# LDBPK_312130 Uncharacterized protein in Leishmania donovani

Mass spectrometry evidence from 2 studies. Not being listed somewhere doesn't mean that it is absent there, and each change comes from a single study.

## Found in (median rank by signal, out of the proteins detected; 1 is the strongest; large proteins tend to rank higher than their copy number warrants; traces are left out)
• cultured cells | no. 1200 of 5600 (1 study)

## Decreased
• 24 h putrescine starvation vs putrescine-supplemented 0 h [Leishmania donovani ornithine decarboxylase deletion (del-odc) promastigotes]: 1.6× (n=3)
• 48 h putrescine starvation vs putrescine-supplemented 0 h [Leishmania donovani ornithine decarboxylase deletion (del-odc) promastigotes]: 2.7× (n=3)
• 48 h spermidine starvation vs spermidine-supplemented 0 h [Leishmania donovani spermidine synthase deletion (del-spdsyn) promastigotes]: 1.5× (n=3)